# SLC8A1 (Uncharacterized protein) in Equus caballus [ENSECAP00000002727]

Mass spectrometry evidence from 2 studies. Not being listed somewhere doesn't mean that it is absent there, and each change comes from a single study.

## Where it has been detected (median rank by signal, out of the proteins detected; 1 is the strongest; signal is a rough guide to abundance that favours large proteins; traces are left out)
right ventricle [rank 860 of 4600 (1 study)]
left ventricle [rank 930 of 3600 (2 studies, 670 to 1200)]
left atrium [rank 1100 of 3800 (2 studies, 900 to 1200)]
right atrium [rank 1100 of 3900 (2 studies, 1100 to 1200)]